**Schizosaccharomyces pombe SPAC13C5.01c, Probable proteasome subunit alpha type-3**

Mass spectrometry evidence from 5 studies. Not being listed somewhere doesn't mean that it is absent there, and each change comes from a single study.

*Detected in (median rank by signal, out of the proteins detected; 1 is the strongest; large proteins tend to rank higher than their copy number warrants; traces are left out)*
- cultured cells  #570 of 2400 (3 studies, 480 to 750)

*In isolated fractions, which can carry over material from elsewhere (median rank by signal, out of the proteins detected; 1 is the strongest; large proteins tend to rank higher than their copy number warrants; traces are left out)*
- cultured cells, culture medium  #360 of 2800 (1 study)

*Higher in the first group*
- phosphate-free medium for 8 h vs before starvation — Schizosaccharomyces pombe whole-cell lysates — 1.5-fold
- phosphate-free medium for 12 h vs before starvation — Schizosaccharomyces pombe whole-cell lysates — 1.5-fold
- phosphate-free medium for 24 h vs before starvation — Schizosaccharomyces pombe whole-cell lysates — 1.5-fold